**Caenorhabditis elegans CELE_F28C6.8, Phosphatidylglycerophosphatase and protein-tyrosine phosphatase 1**

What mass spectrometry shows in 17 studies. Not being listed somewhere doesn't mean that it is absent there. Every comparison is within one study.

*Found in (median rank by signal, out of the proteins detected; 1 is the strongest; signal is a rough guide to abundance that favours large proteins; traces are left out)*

whole animal — rank 1600 of 5000 (3 studies, 1600 to 1800)
whole body — rank 2000 of 5100 (4 studies, 1500 to 2500)
gonad — rank 1400 of 2500 (1 study)
dauer larva — rank 2100 of 3100 (1 study)
young adult — rank 2700 of 5200 (2 studies)
larva — rank 2200 of 3300 (1 study)
whole organism — rank 2800 of 4800 (4 studies, 1300 to 3300)

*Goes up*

added Sip1 vs no added chaperone — insoluble fraction of lysate from non-synchronized hsp-17 deletion Caenorhabditis elegans heated at 37 °C — 1.8× (n=4)

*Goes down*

day 6 vs day 0, wild type — insoluble protein aggregates from Caenorhabditis elegans — 1.6× (n=3)
day 5 vs day 1 of adulthood, wild type — whole adult C. elegans worms — 2× (n=4)
daf-2(e1370) vs wild type, both at day 15 of adulthood — whole adult C. elegans worms — 2.3× (n=4)

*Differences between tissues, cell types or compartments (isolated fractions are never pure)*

gonad vs intestine, single-worm tissue — Caenorhabditis elegans — 2.1× higher (n=6)